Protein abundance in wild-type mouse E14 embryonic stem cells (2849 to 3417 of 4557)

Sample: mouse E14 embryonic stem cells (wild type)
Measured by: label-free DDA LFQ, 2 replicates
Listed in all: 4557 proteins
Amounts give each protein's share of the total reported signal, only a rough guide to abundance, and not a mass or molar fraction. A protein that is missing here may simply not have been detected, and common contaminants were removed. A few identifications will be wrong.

symbol	name	amount (ppm)
Prepl	Prolyl endopeptidase-like	12
Cwc25	Pre-mRNA-splicing factor CWC25 homolog	12
Larp4b	La-related protein 4B	12
Vps53	Vacuolar protein sorting-associated protein 53 homolog	12
Ctc1	CST complex subunit CTC1	12
Ubr2	E3 ubiquitin-protein ligase UBR2	12
Meaf6	Chromatin modification-related protein MEAF6	12
Stau1	Double-stranded RNA-binding protein Staufen homolog 1	12
Naa30	N-alpha-acetyltransferase 30	12
Cnbp	CCHC-type zinc finger nucleic acid binding protein	12
Llgl1	Lethal(2) giant larvae protein homolog 1	11
Naa40	N-alpha-acetyltransferase 40	11
Ndufv3	NADH dehydrogenase [ubiquinone] flavoprotein 3, mitochondrial	11
Setd3	Histone-lysine N-methyltransferase setd3	11
Nhlrc2	NHL repeat-containing protein 2	11
Hydin	Hydrocephalus-inducing protein	11
Ppfibp1	Liprin-beta-1	11
Taco1	Translational activator of cytochrome c oxidase 1	11
Psmf1	Proteasome inhibitor PI31 subunit	11
Stt3b	Dolichyl-diphosphooligosaccharide--protein glycosyltransferase subunit STT3B	11
Ppm1f	Protein phosphatase 1F	11
Snx18	Sorting nexin	11
Rbbp5	Retinoblastoma-binding protein 5	11
Acsf2	Medium-chain acyl-CoA ligase ACSF2, mitochondrial	11
Commd10	COMM domain-containing protein 10	11
Blvra	Biliverdin reductase A	11
Tmx2	Thioredoxin-related transmembrane protein 2	11
Rps19bp1	Active regulator of SIRT1	11
Wdr55	WD repeat-containing protein 55	11
Dusp3	Dual specificity protein phosphatase 3	11
Ctsz	Cathepsin Z	11
Ddx31	ATP-dependent DNA helicase DDX31	11
Rraga	Ras-related GTP-binding protein A	11
Pgam5	Serine/threonine-protein phosphatase PGAM5, mitochondrial	11
Ppil2	RING-type E3 ubiquitin-protein ligase PPIL2	11
Fblim1	Filamin-binding LIM protein 1	11
Scaf8	SR-related and CTD-associated factor 8	11
Hibch	3-hydroxyisobutyryl-CoA hydrolase, mitochondrial	11
Klf3	Krueppel-like factor 3	11
Mcm3ap	Germinal-center associated nuclear protein	11
Elp4	Elongator complex protein 4	11
Gpx1	Glutathione peroxidase	11
Gprasp1	G-protein coupled receptor-associated sorting protein 1	11
Ndufb4	NADH dehydrogenase [ubiquinone] 1 beta subcomplex subunit 4	11
Drap1	Dr1-associated corepressor	11
Hmgn2	Non-histone chromosomal protein HMG-17	11
Hspbp1	Hsp70-binding protein 1	11
Vps45	Vacuolar protein sorting-associated protein 45	11
Arhgap35	Rho GTPase-activating protein 35	11
Cobl	Protein cordon-bleu	11
Gm27029	Alanyl-tRNA editing protein Aarsd1	11
Aldh6a1	Methylmalonate-semialdehyde/malonate-semialdehyde dehydrogenase [acylating], mitochondrial	11
Impa2	Inositol monophosphatase 2	11
Osbpl11	Oxysterol-binding protein	11
Tor1aip1	Torsin-1A-interacting protein 1	11
Trmt10a	tRNA methyltransferase 10 homolog A	11
Fads1	Acyl-CoA (8-3)-desaturase	11
Gga1	ADP-ribosylation factor-binding protein GGA1	11
Agk	Acylglycerol kinase, mitochondrial	11
Oard1	ADP-ribose glycohydrolase OARD1	11
Fnbp4	Formin-binding protein 4	11
Timm23	Mitochondrial import inner membrane translocase subunit Tim23	11
Abcf3	ATP-binding cassette sub-family F member 3	11
Irf2bp2	Interferon regulatory factor 2-binding protein 2	11
Nucb2	Nucleobindin-2	11
Tm9sf2	Transmembrane 9 superfamily member 2	11
Tmed7	Transmembrane emp24 domain-containing protein 7	11
Rcn2	Reticulocalbin-2	11
Poglut2	Protein O-glucosyltransferase 2	11
Cul4a	Cullin-4A	11
Peg3	Paternally-expressed gene 3 protein	11
Mrpl43	39S ribosomal protein L43, mitochondrial	11
Pura	Transcriptional activator protein Pur-alpha	11
Bend3	BEN domain-containing protein 3	11
Atp6v0d1	V-type proton ATPase subunit d 1	11
Ict1	Peptidyl-tRNA hydrolase ICT1, mitochondrial	11
Gmpr2	GMP reductase 2	11
Pip4k2c	Phosphatidylinositol 5-phosphate 4-kinase type-2 gamma	11
Nsun5	28S rRNA (cytosine-C(5))-methyltransferase	11
Soat1	Sterol O-acyltransferase 1	11
Ints8	Integrator complex subunit 8	11
Sp1	Transcription factor Sp1	11
Wipi2	WD repeat domain phosphoinositide-interacting protein 2	11
Dck	Deoxycytidine kinase	11
Tbl1xr1	F-box-like/WD repeat-containing protein TBL1XR1	11
Exosc6	Exosome complex component MTR3	11
Q5EBG8	Uncharacterized protein C1orf50 homolog	11
Wdr26	WD repeat-containing protein 26	11
Glrx	Glutaredoxin-1	11
Tfe3	Transcription factor E3	11
Pdzd11	PDZ domain-containing protein 11	11
Med14	Mediator of RNA polymerase II transcription subunit 14	11
Znf462	Zinc finger protein 462	11
Ehmt2	Histone-lysine N-methyltransferase EHMT2	11
Ndufa13	NADH dehydrogenase [ubiquinone] 1 alpha subcomplex subunit 13	11
Atg16l1	Autophagy-related protein 16-1	11
Usp22	Ubiquitin carboxyl-terminal hydrolase 22	11
Melk	Maternal embryonic leucine zipper kinase	11
Senp1	Sentrin-specific protease 1	11
Tdp2	Tyrosyl-DNA phosphodiesterase 2	11
Arfgef2	Brefeldin A-inhibited guanine nucleotide-exchange protein 2	10
Apeh	Acylamino-acid-releasing enzyme	10
Bid	BH3-interacting domain death agonist	10
Minpp1	Multiple inositol polyphosphate phosphatase 1	10
Osbpl9	Oxysterol-binding protein	10
Golga5	Golgin subfamily A member 5	10
Washc1	WASH complex subunit 1	10
Reps1	RalBP1-associated Eps domain-containing protein 1	10
Rhot1	Mitochondrial Rho GTPase 1	10
Smarca1	SWI/SNF-related matrix-associated actin-dependent regulator of chromatin subfamily A member 1	10
Vta1	Vacuolar protein sorting-associated protein VTA1 homolog	10
Khdc4	KH homology domain-containing protein 4	10
Gm14295	Novel KRAB box and zinc finger, C2H2 type domain containing protein	10
Mrps18b	Small ribosomal subunit protein mS40	10
Ptpn21	Protein-tyrosine-phosphatase	10
Prkci	Protein kinase C iota type	10
Rnf114	E3 ubiquitin-protein ligase RNF114	10
Pih1d1	PIH1 domain-containing protein 1	10
Ube2b	Ubiquitin-conjugating enzyme E2 B	10
Trmt61a	tRNA (adenine(58)-N(1))-methyltransferase catalytic subunit TRMT61A	10
Tia1	Nucleolysin TIA-1	10
Mtr	Methionine synthase	10
Hp1bp3	Heterochromatin protein 1-binding protein 3	10
Thoc6	THO complex subunit 6 homolog	10
Srek1	Splicing regulatory glutamine/lysine-rich protein 1	10
Mien1	Migration and invasion enhancer 1	10
Q91V76	Ester hydrolase C11orf54 homolog	10
Kdm5c	Lysine-specific demethylase 5C	10
Pcgf2	Polycomb group RING finger protein 2	10
Slc1a4	Neutral amino acid transporter A	10
Vma22	Vacuolar ATPase assembly protein VMA22	10
Camk2g	Calcium/calmodulin-dependent protein kinase type II subunit gamma	10
Lzic	Protein LZIC	10
Rcor1	REST corepressor 1	10
Tyw1	S-adenosyl-L-methionine-dependent tRNA 4-demethylwyosine synthase TYW1	10
Bin1	Myc box-dependent-interacting protein 1	10
Morc2a	ATPase MORC2A	10
Grcc10	Protein C10	10
Ecsit	Evolutionarily conserved signaling intermediate in Toll pathway, mitochondrial	10
Cirbp	Cold-inducible RNA-binding protein	10
Slc25a20	Mitochondrial carnitine/acylcarnitine carrier protein	10
Skic2	Superkiller complex protein 2	10
Mms19	MMS19 nucleotide excision repair protein homolog	10
Snrnp27	U4/U6.U5 small nuclear ribonucleoprotein 27 kDa protein	10
N4bp2	NEDD4-binding protein 2-like 2	10
Smad4	Mothers against decapentaplegic homolog 4	10
Tulp3	Tubby-related protein 3	10
Ecd	Protein ecdysoneless homolog	10
Sun1	SUN domain-containing protein 1	10
Sfr1	Swi5-dependent recombination DNA repair protein 1 homolog	10
Paox	Peroxisomal N(1)-acetyl-spermine/spermidine oxidase	10
Trrap	Transformation/transcription domain-associated protein	10
Mrps12	28S ribosomal protein S12, mitochondrial	9.9
Ap2s1	AP-2 complex subunit sigma	9.9
Rbis	Ribosomal biogenesis factor	9.9
Ciao1	Probable cytosolic iron-sulfur protein assembly protein CIAO1	9.9
Zyx	Zyxin	9.9
Ppp6r1	Serine/threonine-protein phosphatase 6 regulatory subunit 1	9.9
Dcaf7	DDB1- and CUL4-associated factor 7	9.9
Hpcal1	Hippocalcin-like protein 1	9.9
Snx12	Sorting nexin-12	9.9
Pdia5	Protein disulfide-isomerase A5	9.8
Ddx49	Probable ATP-dependent RNA helicase DDX49	9.8
Ccdc6	Coiled-coil domain-containing protein 6	9.8
Ppil4	Peptidyl-prolyl cis-trans isomerase-like 4	9.8
Orc5	Origin recognition complex subunit 5	9.8
Smyd2	N-lysine methyltransferase SMYD2	9.8
Mfge8	Lactadherin	9.7
Cpt2	Carnitine O-palmitoyltransferase 2, mitochondrial	9.7
Dnajc24	DnaJ homolog subfamily C member 24	9.7
Clybl	Citramalyl-CoA lyase, mitochondrial	9.7
Hltf	Helicase-like transcription factor	9.7
Slc7a3	Cationic amino acid transporter 3	9.7
Coro1b	Coronin-1B	9.7
Tpd52l1	Tumor protein D53	9.7
Tln2	Talin-2	9.6
Pigs	GPI-anchor transamidase component PIGS	9.6
Gemin2	Gem-associated protein 2	9.6
Ptp4a2	Protein tyrosine phosphatase type IVA 2	9.6
Nubp1	Cytosolic Fe-S cluster assembly factor NUBP1	9.6
Arih2	E3 ubiquitin-protein ligase ARIH2	9.6
Galm	Galactose mutarotase	9.6
Gabpb1	GA-binding protein subunit beta-1	9.6
Psmg2	Proteasome assembly chaperone 2	9.5
Dhx37	DEAH (Asp-Glu-Ala-His) box polypeptide 37	9.5
Arhgap12	Rho GTPase-activating protein 12	9.5
Syap1	Synapse-associated protein 1	9.5
Ccdc97	Coiled-coil domain-containing protein 97	9.5
Suds3	Sin3 histone deacetylase corepressor complex component SDS3	9.5
Sgo2a	Shugoshin 2A	9.5
Dscc1	Sister chromatid cohesion protein DCC1	9.5
2310022A10Rik	Uncharacterized protein C19orf47 homolog	9.5
2310035C23Rik	LisH domain and HEAT repeat-containing protein KIAA1468	9.4
Sh3bgrl	Adapter Sh3bgrl	9.4
Thg1l	Probable tRNA(His) guanylyltransferase	9.4
Bnip3	BCL2/adenovirus E1B 19 kDa protein-interacting protein 3	9.4
Lrch2	Leucine-rich repeat and calponin homology domain-containing protein 2	9.4
1110037F02Rik	Protein virilizer homolog	9.4
Ska1	SKA complex subunit 1	9.4
Wdr11	WD repeat-containing protein 11	9.4
Dpysl5	Dihydropyrimidinase-related protein 5	9.4
Hexb	Beta-hexosaminidase subunit beta	9.4
Setd7	Histone-lysine N-methyltransferase SETD7	9.3
Brcc3	Lys-63-specific deubiquitinase BRCC36	9.3
Prkrip1	PRKR-interacting protein 1	9.3
Aff4	AF4/FMR2 family member 4	9.3
Gpn3	GPN-loop GTPase 3	9.3
Zcchc3	Zinc finger CCHC domain-containing protein 3	9.3
Ufsp2	Ufm1-specific protease 2	9.3
Nkap	NF-kappa-B-activating protein	9.3
Ak6	Adenylate kinase isoenzyme 6	9.3
H2bc1	Histone H2B type 1-A	9.3
Alad	Delta-aminolevulinic acid dehydratase	9.2
Gla	Alpha-galactosidase A	9.2
Cast	Calpastatin	9.2
Rhot2	Mitochondrial Rho GTPase 2	9.2
Pex5	Peroxisomal targeting signal 1 receptor	9.2
Parg	Poly(ADP-ribose) glycohydrolase	9.2
Hmg20a	High mobility group protein 20A	9.2
Exoc1	Exocyst complex component 1	9.2
Srpk2	SRSF protein kinase 2	9.2
Lmo7	LIM domain only 7	9.2
Ttc33	Tetratricopeptide repeat protein 33	9.1
Mtpap	Poly(A) RNA polymerase, mitochondrial	9.1
Chtf18	Chromosome transmission fidelity protein 18 homolog	9.1
Nipsnap3b	Protein NipSnap homolog 3B	9.1
Odf2	Outer dense fiber protein 2	9.1
Tcf25	Transcription factor 25	9.1
Cdca3	Cell division cycle-associated protein 3	9.1
Rars2	Probable arginine--tRNA ligase, mitochondrial	9.1
Smad2	Mothers against decapentaplegic homolog 2	9
Aldh5a1	Succinate-semialdehyde dehydrogenase, mitochondrial	9
Atad5	ATPase family AAA domain-containing protein 5	9
Chtop	Chromatin target of PRMT1 protein	9
Mrpl20	39S ribosomal protein L20, mitochondrial	9
Brd8	Bromodomain-containing protein 8	9
Casc3	Protein CASC3	8.9
Znf598	E3 ubiquitin-protein ligase ZNF598	8.9
Folr1	Folate receptor alpha	8.9
Ints2	Integrator complex subunit 2	8.9
Pkp2	Plakophilin-2	8.9
Med21	Mediator of RNA polymerase II transcription subunit 21	8.8
Abr	Active breakpoint cluster region-related protein	8.8
Tmx3	Protein disulfide-isomerase TMX3	8.8
Gak	Cyclin-G-associated kinase	8.8
Bub1	Mitotic checkpoint serine/threonine-protein kinase BUB1	8.8
Polr1f	DNA-directed RNA polymerase I subunit RPA43	8.8
Zbtb8os	Protein archease	8.8
Asf1a	Histone chaperone ASF1A	8.8
Cdk5rap3	CDK5 regulatory subunit-associated protein 3	8.8
Scly	Selenocysteine lyase	8.8
Atp6ap2	Renin receptor	8.7
Ints9	Integrator complex subunit 9	8.7
Haus3	HAUS augmin-like complex subunit 3	8.7
Prorsd1	Prolyl-tRNA synthetase associated domain-containing protein 1	8.7
Cdk13	Cyclin-dependent kinase 13	8.7
Sirt1	NAD-dependent protein deacetylase sirtuin-1	8.7
Sdhaf2	Succinate dehydrogenase assembly factor 2, mitochondrial	8.7
Phf6	PHD finger protein 6	8.7
Cdk6	Cyclin-dependent kinase 6	8.7
Bag1	BAG family molecular chaperone regulator 1	8.7
Gnpat	Dihydroxyacetone phosphate acyltransferase	8.7
Isoc1	Isochorismatase domain-containing protein 1	8.7
Depdc7	DEP domain-containing protein 7	8.7
Aasdhppt	L-aminoadipate-semialdehyde dehydrogenase-phosphopantetheinyl transferase	8.7
Apoe	Apolipoprotein E	8.6
Elmo1	Engulfment and cell motility protein 1	8.6
Gbf1	Golgi-specific brefeldin A-resistance guanine nucleotide exchange factor 1	8.6
Gdf3	Growth/differentiation factor 3	8.6
Nceh1	Neutral cholesterol ester hydrolase 1	8.6
Oxr1	Oxidation resistance protein 1	8.6
Rcn3	Reticulocalbin-3	8.6
Golga2	Golgin subfamily A member 2	8.6
Hmgxb4	High mobility group protein 2-like 1	8.6
Mrpl3	39S ribosomal protein L3, mitochondrial	8.6
Aak1	AP2-associated protein kinase 1	8.6
Rab4a	Ras-related protein Rab-4A	8.5
Sra1	Steroid receptor RNA activator 1	8.5
Nfrkb	Nuclear factor related to kappa-B-binding protein	8.5
Foxk2	Forkhead box protein K2	8.5
Med25	Mediator of RNA polymerase II transcription subunit 25	8.5
Srp19	Signal recognition particle 19 kDa protein	8.4
Cenph	Centromere protein H	8.4
Rmdn3	Regulator of microtubule dynamics protein 3	8.4
Wwc2	Protein WWC2	8.4
Fanci	Fanconi anemia group I protein homolog	8.4
Gcat	2-amino-3-ketobutyrate coenzyme A ligase, mitochondrial	8.4
Cmtr1	Cap-specific mRNA (nucleoside-2'-O-)-methyltransferase 1	8.4
Nop9	Nucleolar protein 9	8.4
Ssr3	Translocon-associated protein subunit gamma	8.4
Septin6	Septin-6	8.3
Ipo8	Importin-8	8.3
Tsen2	tRNA-splicing endonuclease subunit Sen2	8.3
Ndufaf1	Complex I intermediate-associated protein 30, mitochondrial	8.3
Plin2	Perilipin-2	8.3
Mrps6	Small ribosomal subunit protein bS6m	8.3
Rnf214	RING finger protein 214	8.3
Pdpk1	3-phosphoinositide-dependent protein kinase 1	8.3
Tefm	Transcription elongation factor, mitochondrial	8.3
Exoc5	Exocyst complex component 5	8.3
Gpalpp1	GPALPP motifs-containing protein 1	8.3
Apoo	MICOS complex subunit Mic26	8.3
Vps50	Syndetin	8.3
Micos13	MICOS complex subunit MIC13	8.2
Chlsn	Cholesin	8.2
Adnp2	Activity-dependent neuroprotector homeobox protein 2	8.2
Dpm1	Dolichol-phosphate mannosyltransferase subunit 1	8.2
Spats2	Spermatogenesis-associated serine-rich protein 2	8.2
Znf330	Zinc finger protein 330	8.2
Sacm1l	Phosphatidylinositide phosphatase SAC1	8.2
Epb4.1l1	Band 4.1-like protein 1	8.2
Gtf2h1	General transcription factor IIH subunit 1	8.2
F11r	Junctional adhesion molecule A	8.2
Dock7	Dedicator of cytokinesis protein 7	8.2
Nek3	Serine/threonine-protein kinase Nek3	8.1
Strip1	Striatin-interacting protein 1	8.1
Cmas	N-acylneuraminate cytidylyltransferase	8.1
Pde6d	Retinal rod rhodopsin-sensitive cGMP 3',5'-cyclic phosphodiesterase subunit delta	8.1
Chmp1a	Charged multivesicular body protein 1a	8.1
Ctsa	Carboxypeptidase	8.1
Mrps34	Small ribosomal subunit protein mS34	8.1
Hook2	Protein Hook homolog 2	8.1
Cisd3	CDGSH iron-sulfur domain-containing protein 3, mitochondrial	8.1
Rock1	Rho-associated protein kinase 1	8.1
Fam76b	Protein FAM76B	8.1
Kif1a	Kinesin-like protein	8
Paxbp1	PAX3- and PAX7-binding protein 1	8
Zc3h8	Zinc finger CCCH domain-containing protein 8	8
Tax1bp3	Tax1-binding protein 3	8
Gmppa	Mannose-1-phosphate guanylyltransferase regulatory subunit alpha	8
Ppt1	Palmitoyl-protein thioesterase 1	8
Upf3b	UPF3 regulator of nonsense transcripts homolog B (yeast)	8
Smap1	Stromal membrane-associated protein 1	8
Zranb2	Zinc finger Ran-binding domain-containing protein 2	8
Asah1	Acid ceramidase	8
Tbce	Tubulin-specific chaperone E	8
Zfp532	Zinc finger protein 532	8
Cd2bp2	CD2 antigen cytoplasmic tail-binding protein 2	8
Hdac6	Protein deacetylase HDAC6	8
Ss18	Protein SSXT	8
Nfxl1	Nuclear transcription factor, X-box binding-like 1	8
Ctdspl2	CTD small phosphatase-like protein 2	8
Pak4	Serine/threonine-protein kinase PAK 4	7.9
Fndc3a	Fibronectin type-III domain-containing protein 3A	7.9
Niban1	Protein Niban 1	7.9
Tkfc	Triokinase/FMN cyclase	7.9
Phlda2	Pleckstrin homology-like domain family A member 2	7.9
Samd4b	Protein Smaug homolog 2	7.9
Slc16a1	Monocarboxylate transporter 1	7.9
Lancl2	LanC-like protein 2	7.9
Ankfy1	Rabankyrin-5	7.9
Tbc1d13	TBC1 domain family member 13	7.9
Crocc	Rootletin	7.9
Rpap1	RNA polymerase II-associated protein 1	7.9
Snap29	Synaptosomal-associated protein 29	7.9
Bcas3	Breast carcinoma-amplified sequence 3 homolog	7.9
Prkab1	5'-AMP-activated protein kinase subunit beta-1	7.9
Exosc4	Exosome complex component RRP41	7.8
Scyl1	N-terminal kinase-like protein	7.8
Asdurf	Asnsd1 upstream reading frame	7.8
Akap8l	A-kinase anchor protein 8-like	7.8
Prph	Peripherin	7.8
Jade3	Protein Jade-3	7.8
Stim1	Stromal interaction molecule 1	7.8
Ttc27	Tetratricopeptide repeat protein 27	7.8
Hus1	Checkpoint protein HUS1	7.8
Tipin	TIMELESS-interacting protein	7.8
Mrpl18	Large ribosomal subunit protein uL18m	7.8
Arl14ep	ARL14 effector protein	7.8
Limd2	LIM domain-containing protein 2	7.8
Tm9sf3	Transmembrane 9 superfamily member 3	7.7
Stx7	Syntaxin-7	7.7
Dctn6	Dynactin subunit 6	7.7
Thyn1	Thymocyte nuclear protein 1	7.7
Klc4	Kinesin light chain 4	7.7
Mme	Neprilysin	7.7
Mrps30	Large ribosomal subunit protein mL65	7.7
Dcun1d5	DCN1-like protein 5	7.7
Trmt1	tRNA (guanine(26)-N(2))-dimethyltransferase	7.7
Dnajc17	DnaJ homolog subfamily C member 17	7.7
Gtf3c1	General transcription factor 3C polypeptide 1	7.7
Unc119b	Protein unc-119 homolog B	7.7
Ak3	GTP:AMP phosphotransferase AK3, mitochondrial	7.7
Esco2	N-acetyltransferase ESCO2	7.7
Ube2r2	Ubiquitin-conjugating enzyme E2 R2	7.6
Ldlr	Low-density lipoprotein receptor	7.6
Ccnb2	G2/mitotic-specific cyclin-B2	7.6
As3mt	Arsenite methyltransferase	7.6
Nsmce1	Non-structural maintenance of chromosomes element 1 homolog	7.6
Gle1	mRNA export factor GLE1	7.6
Copg2	Coatomer subunit gamma-2	7.6
Surf2	Surfeit locus protein 2	7.6
Lims1	LIM and senescent cell antigen-like-containing domain protein 1	7.6
Rbp1	Retinol-binding protein 1	7.6
Gfer	FAD-linked sulfhydryl oxidase ALR	7.6
Babam2	BRISC and BRCA1-A complex member 2	7.5
Creld2	Protein disulfide isomerase Creld2	7.5
Eral1	GTPase Era, mitochondrial	7.5
Spg7	Paraplegin	7.5
Cnot11	CCR4-NOT transcription complex subunit 11	7.5
Klc2	Kinesin light chain 2	7.5
Lamp2	Lysosome-associated membrane glycoprotein 2	7.5
Sinhcaf	SIN3-HDAC complex-associated factor	7.5
Spin1	Spindlin-1	7.5
Brk1	Protein BRICK1	7.5
Nfx1	Transcriptional repressor NF-X1	7.5
Dctn4	Dynactin subunit 4	7.5
Kank2	KN motif and ankyrin repeat domain-containing protein 2	7.5
Pdcl	Phosducin-like protein	7.5
Exosc1	Exosome complex component CSL4	7.4
Phf23	PHD finger protein 23	7.4
Zfp978	Zinc finger protein 978	7.4
Sumo3	Small ubiquitin-related modifier 3	7.4
Ube2e1	Ubiquitin-conjugating enzyme E2 E1	7.4
Dnaaf5	Dynein axonemal assembly factor 5	7.4
Pttg1	Securin	7.4
Riok3	Serine/threonine-protein kinase RIO3	7.4
Ndrg1	Protein NDRG1	7.4
Stx8	Syntaxin-8	7.4
Tbpl1	TATA box-binding protein-like 1	7.4
Rabepk	Rab9 effector protein with kelch motifs	7.4
Mcfd2	Multiple coagulation factor deficiency protein 2 homolog	7.3
Aven	Cell death regulator Aven	7.3
Ntpcr	Cancer-related nucleoside-triphosphatase homolog	7.3
Msra	Mitochondrial peptide methionine sulfoxide reductase	7.3
Lamtor2	Ragulator complex protein LAMTOR2	7.3
Pwwp3a	PWWP domain-containing DNA repair factor 3A	7.3
Faim	Fas apoptotic inhibitory molecule 1	7.3
Slc38a2	Sodium-coupled neutral amino acid symporter 2	7.3
Q922M7	Ashwin	7.3
Bcl10	B-cell lymphoma/leukemia 10	7.3
Maged1	Melanoma-associated antigen D1	7.2
Tpmt	Thiopurine S-methyltransferase	7.2
Kbtbd8	Kelch repeat and BTB domain-containing protein 8	7.2
Hdhd2	Haloacid dehalogenase-like hydrolase domain-containing protein 2	7.2
Gns	N-acetylglucosamine-6-sulfatase	7.2
Apmap	Adipocyte plasma membrane-associated protein	7.2
Hook3	Protein Hook homolog 3	7.2
Memo1	Protein MEMO1	7.2
Fnbp1l	Formin-binding protein 1-like	7.2
Map4k5	Mitogen-activated protein kinase kinase kinase kinase	7.2
Ell	RNA polymerase II elongation factor ELL	7.2
Kat8	Histone acetyltransferase KAT8	7.2
Trmt6	tRNA (adenine(58)-N(1))-methyltransferase non-catalytic subunit TRM6	7.2
Add3	Gamma-adducin	7.2
Xrcc4	DNA repair protein XRCC4	7.2
Cryzl1	Quinone oxidoreductase-like protein 1	7.2
Cnp	2',3'-cyclic-nucleotide 3'-phosphodiesterase	7.2
Wac	WW domain-containing adapter protein with coiled-coil	7.1
Trappc5	Trafficking protein particle complex subunit 5	7.1
Decr1	2,4-dienoyl-CoA reductase [(3E)-enoyl-CoA-producing], mitochondrial	7.1
Ncapd3	Condensin-2 complex subunit D3	7.1
Ralb	Ras-related protein Ral-B	7.1
Me1	Malic enzyme	7.1
Pola2	DNA polymerase alpha subunit B	7.1
Sptlc2	Serine palmitoyltransferase 2	7.1
Zscan21	Zinc finger and SCAN domain-containing protein 21	7.1
Ccdc59	Thyroid transcription factor 1-associated protein 26	7.1
Gng5	Guanine nucleotide-binding protein G(I)/G(S)/G(O) subunit gamma-5	7.1
Arid4b	AT-rich interactive domain-containing protein 4B	7.1
Ndufb8	NADH dehydrogenase [ubiquinone] 1 beta subcomplex subunit 8, mitochondrial	7.1
Tango6	Transport and Golgi organization protein 6 homolog	7
Coa3	Cytochrome c oxidase assembly factor 3 homolog, mitochondrial	7
Sdcbp	Syntenin-1	7
Terf1	Telomeric repeat-binding factor 1	7
Rrp36	rRNA biogenesis protein RRP36	7
Rmi1	RecQ-mediated genome instability protein 1	7
Ifitm3	Interferon-induced transmembrane protein 3	7
Myo18a	Unconventional myosin-XVIIIa	7
Arhgef18	Rho guanine nucleotide exchange factor 18	7
Tarbp2	RISC-loading complex subunit TARBP2	7
Gss	Glutathione synthetase	7
Aftph	Aftiphilin	7
Ttn	Titin	7
Ssr4	Translocon-associated protein subunit delta	7
Khdrbs3	KH domain-containing, RNA-binding, signal transduction-associated protein 3	7
Myof	Myoferlin	7
Arhgap17	Rho GTPase-activating protein 17	6.9
Mark2	Serine/threonine-protein kinase MARK2	6.9
Tfeb	Transcription factor EB	6.9
Tcf20	Transcription factor 20	6.9
Secisbp2	SECIS binding protein 2	6.9
Rptor	Regulatory-associated protein of mTOR	6.9
Cyria	CYFIP-related Rac1 interactor A	6.9
Lyplal1	Lysophospholipase-like protein 1	6.9
Ccdc88c	Protein Daple	6.9
Zfp57	Zinc finger protein 57	6.9
Galk2	N-acetylgalactosamine kinase	6.9
Nme7	Nucleoside diphosphate kinase 7	6.8
Golga4	Golgin subfamily A member 4	6.8
Cog7	Conserved oligomeric Golgi complex subunit 7	6.8
Ddhd2	Triacylglycerol hydrolase DDHD2	6.8
Ivd	Isovaleryl-CoA dehydrogenase, mitochondrial	6.8
Nudt2	Bis(5'-nucleosyl)-tetraphosphatase [asymmetrical]	6.8
Cdk5	Cyclin-dependent kinase 5	6.8
Amd1	S-adenosylmethionine decarboxylase proenzyme 1	6.8
Cd151	CD151 antigen	6.8
Ndufaf6	NADH dehydrogenase (ubiquinone) complex I, assembly factor 6	6.8
Mrpl9	Large ribosomal subunit protein bL9m	6.7
Wdr76	WD repeat-containing protein 76	6.7
Pecr	Peroxisomal trans-2-enoyl-CoA reductase	6.7
Hebp1	Heme-binding protein 1	6.7
Atpaf1	ATP synthase mitochondrial F1 complex assembly factor 1	6.7
Rbms2	RNA-binding motif, single-stranded-interacting protein 2	6.7
Chd1l	Chromodomain-helicase-DNA-binding protein 1-like	6.7
Wasl	Actin nucleation-promoting factor WASL	6.7
Slc27a2	Very long-chain acyl-CoA synthetase	6.7
Polr3g	DNA-directed RNA polymerase III subunit RPC7	6.7
Commd8	COMM domain-containing protein 8	6.7
Mier1	Mesoderm induction early response protein 1	6.7
Emc7	Endoplasmic reticulum membrane protein complex subunit 7	6.7
Gja1	Gap junction alpha-1 protein	6.6
Shoc2	Leucine-rich repeat protein SHOC-2	6.6
Gtf2a1	Transcription initiation factor IIA subunit 1	6.6
Diablo	Diablo IAP-binding mitochondrial protein	6.6
Eppk1	Epiplakin	6.6
Etfdh	Electron transfer flavoprotein-ubiquinone oxidoreductase, mitochondrial	6.6
Denr	Density-regulated protein	6.6
Slc7a6os	Probable RNA polymerase II nuclear localization protein SLC7A6OS	6.6
S100a10	Protein S100-A10	6.6
Cavin1	Caveolae-associated protein 1	6.6
Prkra	Interferon-inducible double-stranded RNA-dependent protein kinase activator A	6.6
Ndrg2	Protein NDRG2	6.5
Akr1b10	Aldose reductase-related protein 1	6.5
Obsl1	Obscurin-like protein 1	6.5
Itga5	Integrin alpha-5	6.5
Rbm45	RNA-binding protein 45	6.5
8030462N17Rik	Arkadia (RNF111) N-terminal like PKA signaling regulator 2N	6.5
Kdm4a	Lysine-specific demethylase 4A	6.5
Atxn3	Ataxin-3	6.5
Zmiz2	Zinc finger MIZ domain-containing protein 2	6.5
Iqcb1	IQ calmodulin-binding motif-containing protein 1	6.5
Use1	Vesicle transport protein USE1	6.5
Cdc45	Cell division control protein 45 homolog	6.4
Uaca	Uveal autoantigen with coiled-coil domains and ankyrin repeats	6.4
Grk2	Beta-adrenergic receptor kinase 1	6.4
Tmed2	Transmembrane emp24 domain-containing protein 2	6.4
Rab23	Ras-related protein Rab-23	6.4
Dus1l	tRNA-dihydrouridine(16/17) synthase	6.4
Szrd1	SUZ RNA-binding domain-containing	6.4
Crabp2	Cellular retinoic acid-binding protein 2	6.4
Arnt	Aryl hydrocarbon receptor nuclear translocator	6.4
Kti12	Protein KTI12 homolog	6.4
Thap11	THAP domain-containing protein 11	6.4
Mrpl51	Large ribosomal subunit protein mL51	6.4
Triobp	TRIO and F-actin-binding protein	6.4
Hira	Protein HIRA	6.3
Pcyt1b	Choline-phosphate cytidylyltransferase B	6.3
Pnpla6	Neuropathy target esterase	6.3
Pea15	Astrocytic phosphoprotein PEA-15	6.3
Rest	RE1-silencing transcription factor	6.3
Wdr45b	WD repeat domain phosphoinositide-interacting protein 3	6.3
Ogfr	Opioid growth factor receptor	6.3
Dsp	Desmoplakin	6.3
Dnah2	Dynein heavy chain 2, axonemal	6.3
Podxl	Podocalyxin	6.3
Usf1	Upstream stimulatory factor 1	6.3
Gyk	Glycerol kinase	6.3
Klc1	Kinesin light chain 1	6.3
Sik3	Serine/threonine-protein kinase SIK3	6.3
Raph1	Ras association (RalGDS/AF-6) and pleckstrin homology domains 1	6.2
Gspt2	Eukaryotic peptide chain release factor GTP-binding subunit ERF3B	6.2
Tacc1	Transforming acidic coiled-coil-containing protein 1	6.2
Gins3	DNA replication complex GINS protein PSF3	6.2
Tro	Melanoma-associated antigen D1	6.2
Tsg101	Tumor susceptibility gene 101 protein	6.2
Col18a1	Collagen alpha-1(XVIII) chain	6.2
Fam45a	Protein FAM45A	6.2
Nubpl	Iron-sulfur cluster transfer protein NUBPL	6.2